Proteins in mouse gonadal white adipocytes after 16 weeks of high-fat diet (rows 1–254 of 7632)

Mature adipocytes were floated off enzymatically digested gonadal (visceral) white adipose tissue from control mice fed a 60% fat diet for 16 weeks, then lysed whole for label-free proteomics. These mice carried the same tamoxifen-treated genetic background as the autophagy-deficient animals in the study but kept autophagy intact in their fat cells. Gonadal fat is the depot that expands and becomes inflamed and fibrotic in diet-induced obesity.

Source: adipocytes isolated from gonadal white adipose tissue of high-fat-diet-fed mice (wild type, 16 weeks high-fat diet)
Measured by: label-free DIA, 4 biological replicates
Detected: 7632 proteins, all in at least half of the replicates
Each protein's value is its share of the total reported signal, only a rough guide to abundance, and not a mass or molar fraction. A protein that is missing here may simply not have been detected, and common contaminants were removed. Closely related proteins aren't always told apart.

{"rank": 1, "gene name": "Actb", "protein": "Actin, cytoplasmic 1", "share (%)": 3.2}
{"rank": 2, "gene name": "Fabp4", "protein": "Fatty acid-binding protein, adipocyte", "share (%)": 1.8}
{"rank": 3, "gene name": "Vim", "protein": "Vimentin", "share (%)": 1.8}
{"rank": 4, "gene name": "H2az1", "protein": "Histone H2A.Z", "share (%)": 1.6}
{"rank": 5, "gene name": "H2bc7", "protein": "Histone H2B type 1-F/J/L", "share (%)": 1.5}
{"rank": 6, "gene name": "H2ac21", "protein": "Histone H2A type 2-B", "share (%)": 1.4}
{"rank": 7, "gene name": "Cavin1", "protein": "Caveolae-associated protein 1", "share (%)": 1.1}
{"rank": 8, "gene name": "Cd36", "protein": "Platelet glycoprotein 4", "share (%)": 0.97}
{"rank": 9, "gene name": "Ca3", "protein": "Carbonic anhydrase 3", "share (%)": 0.89}
{"rank": 10, "gene name": "H2ac4", "protein": "Histone H2A type 1-B", "share (%)": 0.8}
{"rank": 11, "gene name": "Anxa2", "protein": "Annexin A2", "share (%)": 0.8}
{"rank": 12, "gene name": "Acsl1", "protein": "Long-chain-fatty-acid--CoA ligase 1", "share (%)": 0.78}
{"rank": 13, "gene name": "Plin1", "protein": "Perilipin-1", "share (%)": 0.74}
{"rank": 14, "gene name": "Psap", "protein": "Prosaposin", "share (%)": 0.71}
{"rank": 15, "gene name": "H1-2", "protein": "Histone H1.2", "share (%)": 0.67}
{"rank": 16, "gene name": "Ahnak", "protein": "AHNAK nucleoprotein", "share (%)": 0.67}
{"rank": 17, "gene name": "Aoc3", "protein": "Amine oxidase [copper-containing] 3", "share (%)": 0.65}
{"rank": 18, "gene name": "Prdx4", "protein": "Peroxiredoxin-4", "share (%)": 0.58}
{"rank": 19, "gene name": "Atp5f1a", "protein": "ATP synthase F(1) complex subunit alpha, mitochondrial", "share (%)": 0.57}
{"rank": 20, "gene name": "Anxa5", "protein": "Annexin A5", "share (%)": 0.57}
{"rank": 21, "gene name": "Anxa1", "protein": "Annexin A1", "share (%)": 0.55}
{"rank": 22, "gene name": "H4c1", "protein": "Histone H4", "share (%)": 0.55}
{"rank": 23, "gene name": "Lgals1", "protein": "Galectin-1", "share (%)": 0.54}
{"rank": 24, "gene name": "Tuba1c", "protein": "Tubulin alpha-1C chain", "share (%)": 0.53}
{"rank": 25, "gene name": "Mgll", "protein": "Monoglyceride lipase", "share (%)": 0.52}
{"rank": 26, "gene name": "Cav1", "protein": "Caveolin-1", "share (%)": 0.52}
{"rank": 27, "gene name": "Ehd2", "protein": "EH domain-containing protein 2", "share (%)": 0.5}
{"rank": 28, "gene name": "Ctsd", "protein": "Cathepsin D", "share (%)": 0.5}
{"rank": 29, "gene name": "Eef1a1", "protein": "Elongation factor 1-alpha 1", "share (%)": 0.5}
{"rank": 30, "gene name": "H3c1", "protein": "Histone H3.1", "share (%)": 0.49}
{"rank": 31, "gene name": "Acta2", "protein": "Actin, aortic smooth muscle", "share (%)": 0.48}
{"rank": 32, "gene name": "Prdx1", "protein": "Peroxiredoxin-1", "share (%)": 0.45}
{"rank": 33, "gene name": "Fabp5", "protein": "Fatty acid-binding protein 5", "share (%)": 0.44}
{"rank": 34, "gene name": "Ctsb", "protein": "Cathepsin B", "share (%)": 0.44}
{"rank": 35, "gene name": "Atp5f1b", "protein": "ATP synthase F(1) complex catalytic subunit beta, mitochondrial", "share (%)": 0.42}
{"rank": 36, "gene name": "Lgals3", "protein": "Galectin-3", "share (%)": 0.41}
{"rank": 37, "gene name": "Anxa6", "protein": "Annexin A6", "share (%)": 0.38}
{"rank": 38, "gene name": "Hspa8", "protein": "Heat shock cognate 71 kDa protein", "share (%)": 0.38}
{"rank": 39, "gene name": "Hspa5", "protein": "Endoplasmic reticulum chaperone BiP", "share (%)": 0.37}
{"rank": 40, "gene name": "Ppia", "protein": "Peptidyl-prolyl cis-trans isomerase A", "share (%)": 0.37}
{"rank": 41, "gene name": "Rps27a", "protein": "Ubiquitin-ribosomal protein eS31 fusion protein", "share (%)": 0.36}
{"rank": 42, "gene name": "Pfn1", "protein": "Profilin-1", "share (%)": 0.35}
{"rank": 43, "gene name": "Dbi", "protein": "Acyl-CoA-binding protein", "share (%)": 0.35}
{"rank": 44, "gene name": "Ldha", "protein": "L-lactate dehydrogenase A chain", "share (%)": 0.35}
{"rank": 45, "gene name": "Gapdh", "protein": "Glyceraldehyde-3-phosphate dehydrogenase", "share (%)": 0.34}
{"rank": 46, "gene name": "Lcp1", "protein": "Plastin-2", "share (%)": 0.33}
{"rank": 47, "gene name": "Pkm", "protein": "Pyruvate kinase PKM", "share (%)": 0.33}
{"rank": 48, "gene name": "Tubb5", "protein": "Tubulin beta-5 chain", "share (%)": 0.32}
{"rank": 49, "gene name": "S100a6", "protein": "Protein S100-A6", "share (%)": 0.3}
{"rank": 50, "gene name": "Aldoa", "protein": "Fructose-bisphosphate aldolase A", "share (%)": 0.28}
{"rank": 51, "gene name": "Mgst1", "protein": "Microsomal glutathione S-transferase 1", "share (%)": 0.27}
{"rank": 52, "gene name": "Arhgdia", "protein": "Rho GDP-dissociation inhibitor 1", "share (%)": 0.25}
{"rank": 53, "gene name": "Cavin3", "protein": "Caveolae-associated protein 3", "share (%)": 0.25}
{"rank": 54, "gene name": "Cfl1", "protein": "Cofilin-1", "share (%)": 0.25}
{"rank": 55, "gene name": "Ywhaz", "protein": "14-3-3 protein zeta/delta", "share (%)": 0.24}
{"rank": 56, "gene name": "Rtn4", "protein": "Reticulon-4", "share (%)": 0.23}
{"rank": 57, "gene name": "Slc25a3", "protein": "Solute carrier family 25 member 3", "share (%)": 0.23}
{"rank": 58, "gene name": "S100a10", "protein": "Protein S100-A10", "share (%)": 0.23}
{"rank": 59, "gene name": "Tpm3", "protein": "Tropomyosin alpha-3 chain", "share (%)": 0.23}
{"rank": 60, "gene name": "Mdh2", "protein": "Malate dehydrogenase, mitochondrial", "share (%)": 0.23}
{"rank": 61, "gene name": "Pdia3", "protein": "Protein disulfide-isomerase A3", "share (%)": 0.22}
{"rank": 62, "gene name": "H1-4", "protein": "Histone H1.4", "share (%)": 0.22}
{"rank": 63, "gene name": "Gpnmb", "protein": "Transmembrane glycoprotein NMB", "share (%)": 0.22}
{"rank": 64, "gene name": "Cyb5a", "protein": "Cytochrome b5", "share (%)": 0.21}
{"rank": 65, "gene name": "Slc25a5", "protein": "ADP/ATP translocase 2", "share (%)": 0.21}
{"rank": 66, "gene name": "Calr", "protein": "Calreticulin", "share (%)": 0.2}
{"rank": 67, "gene name": "Capg", "protein": "Macrophage-capping protein", "share (%)": 0.2}
{"rank": 68, "gene name": "Nexn", "protein": "Nexilin", "share (%)": 0.2}
{"rank": 69, "gene name": "Dnah8", "protein": "Dynein axonemal heavy chain 8", "share (%)": 0.2}
{"rank": 70, "gene name": "Tkt", "protein": "Transketolase", "share (%)": 0.2}
{"rank": 71, "gene name": "Calm3", "protein": "Calmodulin-3", "share (%)": 0.2}
{"rank": 72, "gene name": "Ftl1", "protein": "Ferritin light chain 1", "share (%)": 0.2}
{"rank": 73, "gene name": "Cdc42", "protein": "Cell division control protein 42 homolog", "share (%)": 0.2}
{"rank": 74, "gene name": "Hsp90ab1", "protein": "Heat shock protein HSP 90-beta", "share (%)": 0.19}
{"rank": 75, "gene name": "Pcx", "protein": "Pyruvate carboxylase", "share (%)": 0.19}
{"rank": 76, "gene name": "Ckb", "protein": "Creatine kinase B-type", "share (%)": 0.19}
{"rank": 77, "gene name": "Rac1", "protein": "Ras-related C3 botulinum toxin substrate 1", "share (%)": 0.18}
{"rank": 78, "gene name": "Col1a1", "protein": "Collagen alpha-1(I) chain", "share (%)": 0.18}
{"rank": 79, "gene name": "Myl6", "protein": "Myosin light polypeptide 6", "share (%)": 0.18}
{"rank": 80, "gene name": "Txn", "protein": "Thioredoxin", "share (%)": 0.18}
{"rank": 81, "gene name": "Etfa", "protein": "Electron transfer flavoprotein subunit alpha, mitochondrial", "share (%)": 0.17}
{"rank": 82, "gene name": "Grn", "protein": "Progranulin", "share (%)": 0.17}
{"rank": 83, "gene name": "Mdh1", "protein": "Malate dehydrogenase, cytoplasmic", "share (%)": 0.17}
{"rank": 84, "gene name": "Acadm", "protein": "Medium-chain specific acyl-CoA dehydrogenase, mitochondrial", "share (%)": 0.17}
{"rank": 85, "gene name": "Eno1", "protein": "Alpha-enolase", "share (%)": 0.17}
{"rank": 86, "gene name": "Cavin2", "protein": "Caveolae-associated protein 2", "share (%)": 0.16}
{"rank": 87, "gene name": "Hsp90b1", "protein": "Endoplasmin", "share (%)": 0.16}
{"rank": 88, "gene name": "Plin4", "protein": "Perilipin-4", "share (%)": 0.16}
{"rank": 89, "gene name": "Gnb1", "protein": "Guanine nucleotide-binding protein G(I)/G(S)/G(T) subunit beta-1", "share (%)": 0.16}
{"rank": 90, "gene name": "Cs", "protein": "Citrate synthase, mitochondrial", "share (%)": 0.16}
{"rank": 91, "gene name": "Pgd", "protein": "6-phosphogluconate dehydrogenase, decarboxylating", "share (%)": 0.16}
{"rank": 92, "gene name": "Cotl1", "protein": "Coactosin-like protein", "share (%)": 0.15}
{"rank": 93, "gene name": "Abhd5", "protein": "1-acylglycerol-3-phosphate O-acyltransferase ABHD5", "share (%)": 0.15}
{"rank": 94, "gene name": "Cyb5r3", "protein": "NADH-cytochrome b5 reductase 3", "share (%)": 0.15}
{"rank": 95, "gene name": "Mtco2", "protein": "Cytochrome c oxidase subunit 2", "share (%)": 0.15}
{"rank": 96, "gene name": "Hnrnpa2b1", "protein": "Heterogeneous nuclear ribonucleoproteins A2/B1", "share (%)": 0.14}
{"rank": 97, "gene name": "Tagln2", "protein": "Transgelin-2", "share (%)": 0.14}
{"rank": 98, "gene name": "Hadhb", "protein": "Trifunctional enzyme subunit beta, mitochondrial", "share (%)": 0.14}
{"rank": 99, "gene name": "S100a11", "protein": "Protein S100-A11", "share (%)": 0.14}
{"rank": 100, "gene name": "H1-5", "protein": "Histone H1.5", "share (%)": 0.14}
{"rank": 101, "gene name": "Rhoa", "protein": "Transforming protein RhoA", "share (%)": 0.14}
{"rank": 102, "gene name": "Rpl4", "protein": "Large ribosomal subunit protein uL4", "share (%)": 0.13}
{"rank": 103, "gene name": "Pgam1", "protein": "Phosphoglycerate mutase 1", "share (%)": 0.13}
{"rank": 104, "gene name": "Acadl", "protein": "Long-chain specific acyl-CoA dehydrogenase, mitochondrial", "share (%)": 0.13}
{"rank": 105, "gene name": "Cd68", "protein": "Macrosialin", "share (%)": 0.13}
{"rank": 106, "gene name": "Cox5a", "protein": "Cytochrome c oxidase subunit 5A, mitochondrial", "share (%)": 0.13}
{"rank": 107, "gene name": "P4hb", "protein": "Protein disulfide-isomerase", "share (%)": 0.13}
{"rank": 108, "gene name": "Hba-a1", "protein": "Alpha globin 1", "share (%)": 0.13}
{"rank": 109, "gene name": "Ywhag", "protein": "14-3-3 protein gamma", "share (%)": 0.13}
{"rank": 110, "gene name": "Cycs", "protein": "Cytochrome c, somatic", "share (%)": 0.13}
{"rank": 111, "gene name": "Pdia6", "protein": "Protein disulfide-isomerase A6", "share (%)": 0.13}
{"rank": 112, "gene name": "Rab1a", "protein": "Ras-related protein Rab-1A", "share (%)": 0.13}
{"rank": 113, "gene name": "Etfb", "protein": "Electron transfer flavoprotein subunit beta", "share (%)": 0.13}
{"rank": 114, "gene name": "Vat1", "protein": "Synaptic vesicle membrane protein VAT-1 homolog", "share (%)": 0.12}
{"rank": 115, "gene name": "Rtn3", "protein": "Reticulon-3", "share (%)": 0.12}
{"rank": 116, "gene name": "Lipe", "protein": "Hormone-sensitive lipase", "share (%)": 0.12}
{"rank": 117, "gene name": "Ces1d", "protein": "Carboxylesterase 1D", "share (%)": 0.12}
{"rank": 118, "gene name": "Pon3", "protein": "Serum paraoxonase/lactonase 3", "share (%)": 0.12}
{"rank": 119, "gene name": "Gpd1", "protein": "Glycerol-3-phosphate dehydrogenase [NAD(+)], cytoplasmic", "share (%)": 0.12}
{"rank": 120, "gene name": "S100a4", "protein": "Protein S100-A4", "share (%)": 0.12}
{"rank": 121, "gene name": "Gnb2", "protein": "Guanine nucleotide-binding protein G(I)/G(S)/G(T) subunit beta-2", "share (%)": 0.12}
{"rank": 122, "gene name": "Myo1c", "protein": "Unconventional myosin-Ic", "share (%)": 0.12}
{"rank": 123, "gene name": "Npc2", "protein": "NPC intracellular cholesterol transporter 2", "share (%)": 0.12}
{"rank": 124, "gene name": "Rpl27a", "protein": "Large ribosomal subunit protein uL15", "share (%)": 0.11}
{"rank": 125, "gene name": "Cat", "protein": "Catalase", "share (%)": 0.11}
{"rank": 126, "gene name": "Crip1", "protein": "Cysteine-rich protein 1", "share (%)": 0.11}
{"rank": 127, "gene name": "Sod1", "protein": "Superoxide dismutase [Cu-Zn]", "share (%)": 0.11}
{"rank": 128, "gene name": "Arf2", "protein": "ADP-ribosylation factor 2", "share (%)": 0.11}
{"rank": 129, "gene name": "Bcap31", "protein": "B-cell receptor-associated protein 31", "share (%)": 0.11}
{"rank": 130, "gene name": "Idh1", "protein": "Isocitrate dehydrogenase [NADP] cytoplasmic", "share (%)": 0.11}
{"rank": 131, "gene name": "Cyb5b", "protein": "Cytochrome b5 type B", "share (%)": 0.11}
{"rank": 132, "gene name": "Sh3bgrl3", "protein": "SH3 domain-binding glutamic acid-rich-like protein 3", "share (%)": 0.11}
{"rank": 133, "gene name": "Hspa9", "protein": "Stress-70 protein, mitochondrial", "share (%)": 0.11}
{"rank": 134, "gene name": "Anxa4", "protein": "Annexin A4", "share (%)": 0.11}
{"rank": 135, "gene name": "Scp2", "protein": "Sterol carrier protein 2", "share (%)": 0.11}
{"rank": 136, "gene name": "Sncg", "protein": "Gamma-synuclein", "share (%)": 0.11}
{"rank": 137, "gene name": "Gsn", "protein": "Gelsolin", "share (%)": 0.11}
{"rank": 138, "gene name": "Top1", "protein": "DNA topoisomerase 1", "share (%)": 0.11}
{"rank": 139, "gene name": "Rps25", "protein": "Small ribosomal subunit protein eS25", "share (%)": 0.11}
{"rank": 140, "gene name": "Hadh", "protein": "Hydroxyacyl-coenzyme A dehydrogenase, mitochondrial", "share (%)": 0.11}
{"rank": 141, "gene name": "Canx", "protein": "Calnexin", "share (%)": 0.11}
{"rank": 142, "gene name": "Idh3a", "protein": "Isocitrate dehydrogenase [NAD] subunit alpha, mitochondrial", "share (%)": 0.1}
{"rank": 143, "gene name": "Rab35", "protein": "Ras-related protein Rab-35", "share (%)": 0.1}
{"rank": 144, "gene name": "Pgk1", "protein": "Phosphoglycerate kinase 1", "share (%)": 0.1}
{"rank": 145, "gene name": "Sepsecs", "protein": "O-phosphoseryl-tRNA(Sec) selenium transferase", "share (%)": 0.1}
{"rank": 146, "gene name": "Aldh2", "protein": "Aldehyde dehydrogenase, mitochondrial", "share (%)": 0.1}
{"rank": 147, "gene name": "Cox5b", "protein": "Cytochrome c oxidase subunit 5B, mitochondrial", "share (%)": 0.1}
{"rank": 148, "gene name": "Akr1b1", "protein": "Aldo-keto reductase family 1 member B1", "share (%)": 0.1}
{"rank": 149, "gene name": "Gpx1", "protein": "Glutathione peroxidase 1", "share (%)": 0.1}
{"rank": 150, "gene name": "Acaa2", "protein": "3-ketoacyl-CoA thiolase, mitochondrial", "share (%)": 0.1}
{"rank": 151, "gene name": "Apoa1", "protein": "Apolipoprotein A-I", "share (%)": 0.099}
{"rank": 152, "gene name": "Serpinh1", "protein": "Serpin H1", "share (%)": 0.099}
{"rank": 153, "gene name": "Hspd1", "protein": "60 kDa heat shock protein, mitochondrial", "share (%)": 0.097}
{"rank": 154, "gene name": "Hspe1", "protein": "10 kDa heat shock protein, mitochondrial", "share (%)": 0.097}
{"rank": 155, "gene name": "Lmna", "protein": "Prelamin-A/C", "share (%)": 0.097}
{"rank": 156, "gene name": "Hsd17b4", "protein": "Peroxisomal multifunctional enzyme type 2", "share (%)": 0.096}
{"rank": 157, "gene name": "Msn", "protein": "Moesin", "share (%)": 0.096}
{"rank": 158, "gene name": "Fbn1", "protein": "Fibrillin-1", "share (%)": 0.096}
{"rank": 159, "gene name": "Hadha", "protein": "Trifunctional enzyme subunit alpha, mitochondrial", "share (%)": 0.095}
{"rank": 160, "gene name": "Uqcrc1", "protein": "Cytochrome b-c1 complex subunit 1, mitochondrial", "share (%)": 0.093}
{"rank": 161, "gene name": "Tubb4b", "protein": "Tubulin beta-4B chain", "share (%)": 0.092}
{"rank": 162, "gene name": "Lasp1", "protein": "LIM and SH3 domain protein 1", "share (%)": 0.092}
{"rank": 163, "gene name": "Rpl13", "protein": "Large ribosomal subunit protein eL13", "share (%)": 0.092}
{"rank": 164, "gene name": "Vcp", "protein": "Transitional endoplasmic reticulum ATPase", "share (%)": 0.091}
{"rank": 165, "gene name": "Arpc4", "protein": "Actin-related protein 2/3 complex subunit 4", "share (%)": 0.091}
{"rank": 166, "gene name": "Gnai2", "protein": "Guanine nucleotide-binding protein G(i) subunit alpha-2", "share (%)": 0.09}
{"rank": 167, "gene name": "Rps14", "protein": "Small ribosomal subunit protein uS11", "share (%)": 0.09}
{"rank": 168, "gene name": "Nme1", "protein": "Nucleoside diphosphate kinase A", "share (%)": 0.089}
{"rank": 169, "gene name": "Decr1", "protein": "2,4-dienoyl-CoA reductase [(3E)-enoyl-CoA-producing], mitochondrial", "share (%)": 0.089}
{"rank": 170, "gene name": "Actr3", "protein": "Actin-related protein 3", "share (%)": 0.088}
{"rank": 171, "gene name": "Prdx5", "protein": "Peroxiredoxin-5, mitochondrial", "share (%)": 0.088}
{"rank": 172, "gene name": "H2-D1", "protein": "H-2 class I histocompatibility antigen, D-B alpha chain", "share (%)": 0.088}
{"rank": 173, "gene name": "Mcam", "protein": "Cell surface glycoprotein MUC18", "share (%)": 0.086}
{"rank": 174, "gene name": "Acsl6", "protein": "Long-chain-fatty-acid--CoA ligase 6", "share (%)": 0.084}
{"rank": 175, "gene name": "Taldo1", "protein": "Transaldolase", "share (%)": 0.084}
{"rank": 176, "gene name": "Aldh3b2", "protein": "Aldehyde dehydrogenase family 3 member B2", "share (%)": 0.084}
{"rank": 177, "gene name": "Gstm1", "protein": "Glutathione S-transferase Mu 1", "share (%)": 0.084}
{"rank": 178, "gene name": "Dlat", "protein": "Dihydrolipoyllysine-residue acetyltransferase component of pyruvate dehydrogenase complex, mitochondrial", "share (%)": 0.083}
{"rank": 179, "gene name": "Atp5pd", "protein": "ATP synthase peripheral stalk subunit d, mitochondrial", "share (%)": 0.083}
{"rank": 180, "gene name": "Rpsa", "protein": "Small ribosomal subunit protein uS2", "share (%)": 0.082}
{"rank": 181, "gene name": "Tmem109", "protein": "Voltage-gated monoatomic cation channel TMEM109", "share (%)": 0.082}
{"rank": 182, "gene name": "Col6a2", "protein": "Collagen alpha-2(VI) chain", "share (%)": 0.081}
{"rank": 183, "gene name": "Vdac3", "protein": "Non-selective voltage-gated ion channel VDAC3", "share (%)": 0.081}
{"rank": 184, "gene name": "Rplp2", "protein": "Large ribosomal subunit protein P2", "share (%)": 0.081}
{"rank": 185, "gene name": "Hnrnpk", "protein": "Heterogeneous nuclear ribonucleoprotein K", "share (%)": 0.081}
{"rank": 186, "gene name": "Slc1a5", "protein": "Neutral amino acid transporter B(0)", "share (%)": 0.081}
{"rank": 187, "gene name": "Prxl2a", "protein": "Peroxiredoxin-like 2A", "share (%)": 0.081}
{"rank": 188, "gene name": "Acads", "protein": "Short-chain specific acyl-CoA dehydrogenase, mitochondrial", "share (%)": 0.08}
{"rank": 189, "gene name": "Rab1b", "protein": "Ras-related protein Rab-1B", "share (%)": 0.079}
{"rank": 190, "gene name": "Spata31d1e", "protein": "Spermatogenesis associated 31 subfamily D, member 1E", "share (%)": 0.079}
{"rank": 191, "gene name": "Actr2", "protein": "Actin-related protein 2", "share (%)": 0.079}
{"rank": 192, "gene name": "Myh9", "protein": "Myosin-9", "share (%)": 0.079}
{"rank": 193, "gene name": "Actn4", "protein": "Alpha-actinin-4", "share (%)": 0.078}
{"rank": 194, "gene name": "Aco2", "protein": "Aconitate hydratase, mitochondrial", "share (%)": 0.078}
{"rank": 195, "gene name": "Flna", "protein": "Filamin-A", "share (%)": 0.077}
{"rank": 196, "gene name": "Rplp1", "protein": "Large ribosomal subunit protein P1", "share (%)": 0.077}
{"rank": 197, "gene name": "Hnrnpa0", "protein": "Heterogeneous nuclear ribonucleoprotein A0", "share (%)": 0.077}
{"rank": 198, "gene name": "Ak2", "protein": "Adenylate kinase 2, mitochondrial", "share (%)": 0.077}
{"rank": 199, "gene name": "Tln1", "protein": "Talin-1", "share (%)": 0.077}
{"rank": 200, "gene name": "Col6a1", "protein": "Collagen alpha-1(VI) chain", "share (%)": 0.075}
{"rank": 201, "gene name": "Actbl2", "protein": "Beta-actin-like protein 2", "share (%)": 0.075}
{"rank": 202, "gene name": "Glud1", "protein": "Glutamate dehydrogenase 1, mitochondrial", "share (%)": 0.075}
{"rank": 203, "gene name": "Eci1", "protein": "Enoyl-CoA delta isomerase 1, mitochondrial", "share (%)": 0.074}
{"rank": 204, "gene name": "Tecr", "protein": "Very-long-chain enoyl-CoA reductase", "share (%)": 0.074}
{"rank": 205, "gene name": "Rnh1", "protein": "Ribonuclease inhibitor", "share (%)": 0.074}
{"rank": 206, "gene name": "Hsd17b12", "protein": "Very-long-chain 3-oxoacyl-CoA reductase", "share (%)": 0.074}
{"rank": 207, "gene name": "Tpm4", "protein": "Tropomyosin alpha-4 chain", "share (%)": 0.074}
{"rank": 208, "gene name": "Cltc", "protein": "Clathrin heavy chain 1", "share (%)": 0.073}
{"rank": 209, "gene name": "Trap1", "protein": "Heat shock protein 75 kDa, mitochondrial", "share (%)": 0.073}
{"rank": 210, "gene name": "Cav2", "protein": "Caveolin-2", "share (%)": 0.073}
{"rank": 211, "gene name": "Prdx6", "protein": "Peroxiredoxin-6", "share (%)": 0.073}
{"rank": 212, "gene name": "Arpc5", "protein": "Actin-related protein 2/3 complex subunit 5", "share (%)": 0.073}
{"rank": 213, "gene name": "Atp5me", "protein": "ATP synthase F(0) complex subunit e, mitochondrial", "share (%)": 0.073}
{"rank": 214, "gene name": "Itgb1", "protein": "Integrin beta-1", "share (%)": 0.072}
{"rank": 215, "gene name": "Gdi2", "protein": "Rab GDP dissociation inhibitor beta", "share (%)": 0.072}
{"rank": 216, "gene name": "Nme2", "protein": "Nucleoside diphosphate kinase B", "share (%)": 0.072}
{"rank": 217, "gene name": "Rps3", "protein": "Small ribosomal subunit protein uS3", "share (%)": 0.072}
{"rank": 218, "gene name": "Myl12b", "protein": "Myosin regulatory light chain 12B", "share (%)": 0.071}
{"rank": 219, "gene name": "Vdac2", "protein": "Non-selective voltage-gated ion channel VDAC2", "share (%)": 0.071}
{"rank": 220, "gene name": "Hnrnpa3", "protein": "Heterogeneous nuclear ribonucleoprotein A3", "share (%)": 0.071}
{"rank": 221, "gene name": "Slc25a1", "protein": "Tricarboxylate transport protein, mitochondrial", "share (%)": 0.07}
{"rank": 222, "gene name": "Fkbp1a", "protein": "Peptidyl-prolyl cis-trans isomerase FKBP1A", "share (%)": 0.07}
{"rank": 223, "gene name": "Agpat2", "protein": "1-acyl-sn-glycerol-3-phosphate acyltransferase beta", "share (%)": 0.069}
{"rank": 224, "gene name": "G6pdx", "protein": "Glucose-6-phosphate 1-dehydrogenase X", "share (%)": 0.069}
{"rank": 225, "gene name": "Aldh6a1", "protein": "Methylmalonate-semialdehyde/malonate-semialdehyde dehydrogenase [acylating], mitochondrial", "share (%)": 0.069}
{"rank": 226, "gene name": "Atp5po", "protein": "ATP synthase peripheral stalk subunit OSCP, mitochondrial", "share (%)": 0.069}
{"rank": 227, "gene name": "Rpl36", "protein": "Large ribosomal subunit protein eL36", "share (%)": 0.068}
{"rank": 228, "gene name": "Fkbp2", "protein": "Peptidyl-prolyl cis-trans isomerase FKBP2", "share (%)": 0.068}
{"rank": 229, "gene name": "Cox6c", "protein": "Cytochrome c oxidase subunit 6C", "share (%)": 0.068}
{"rank": 230, "gene name": "Eif5a", "protein": "Eukaryotic translation initiation factor 5A-1", "share (%)": 0.068}
{"rank": 231, "gene name": "Ptms", "protein": "Parathymosin", "share (%)": 0.068}
{"rank": 232, "gene name": "Ces1f", "protein": "Carboxylesterase 1F", "share (%)": 0.068}
{"rank": 233, "gene name": "Zyx", "protein": "Zyxin", "share (%)": 0.068}
{"rank": 234, "gene name": "Vdac1", "protein": "Non-selective voltage-gated ion channel VDAC1", "share (%)": 0.068}
{"rank": 235, "gene name": "Tubb6", "protein": "Tubulin beta-6 chain", "share (%)": 0.068}
{"rank": 236, "gene name": "Rap1b", "protein": "Ras-related protein Rap-1b", "share (%)": 0.067}
{"rank": 237, "gene name": "Dhrs7b", "protein": "Dehydrogenase/reductase SDR family member 7B", "share (%)": 0.067}
{"rank": 238, "gene name": "Atp5mg", "protein": "ATP synthase F(0) complex subunit g, mitochondrial", "share (%)": 0.066}
{"rank": 239, "gene name": "Fasn", "protein": "Fatty acid synthase", "share (%)": 0.066}
{"rank": 240, "gene name": "Slc25a4", "protein": "ADP/ATP translocase 1", "share (%)": 0.066}
{"rank": 241, "gene name": "Sypl1", "protein": "Synaptophysin-like protein 1", "share (%)": 0.065}
{"rank": 242, "gene name": "Por", "protein": "NADPH--cytochrome P450 reductase", "share (%)": 0.065}
{"rank": 243, "gene name": "Ywhab", "protein": "14-3-3 protein beta/alpha", "share (%)": 0.065}
{"rank": 244, "gene name": "Esyt1", "protein": "Extended synaptotagmin-1", "share (%)": 0.065}
{"rank": 245, "gene name": "Rpl6", "protein": "Large ribosomal subunit protein eL6", "share (%)": 0.065}
{"rank": 246, "gene name": "Reep5", "protein": "Receptor expression-enhancing protein 5", "share (%)": 0.065}
{"rank": 247, "gene name": "Atp5f1d", "protein": "ATP synthase F(1) complex subunit delta, mitochondrial", "share (%)": 0.064}
{"rank": 248, "gene name": "Apmap", "protein": "Adipocyte plasma membrane-associated protein", "share (%)": 0.064}
{"rank": 249, "gene name": "Ywhah", "protein": "14-3-3 protein eta", "share (%)": 0.063}
{"rank": 250, "gene name": "Eef2", "protein": "Elongation factor 2", "share (%)": 0.063}
{"rank": 251, "gene name": "Cox4i1", "protein": "Cytochrome c oxidase subunit 4 isoform 1, mitochondrial", "share (%)": 0.063}
{"rank": 252, "gene name": "Gng2", "protein": "Guanine nucleotide-binding protein G(I)/G(S)/G(O) subunit gamma-2", "share (%)": 0.063}
{"rank": 253, "gene name": "Akr1e2", "protein": "1,5-anhydro-D-fructose reductase", "share (%)": 0.062}
{"rank": 254, "gene name": "Ahnak2", "protein": "AHNAK nucleoprotein 2", "share (%)": 0.061}

Classic adipocyte lipid-handling proteins rank near the top: Fabp4, Cd36, Plin1, Acsl1, Mgll and Ca3, alongside caveolar proteins (Cavin1, Cav1, Ehd2) that are very abundant on fat-cell membranes. Vimentin and Actb are also prominent. Lysosomal and macrophage-associated proteins such as Lcp1, Lgals3 and cathepsins appear too, so floated preparations likely carry some stromal and immune cells.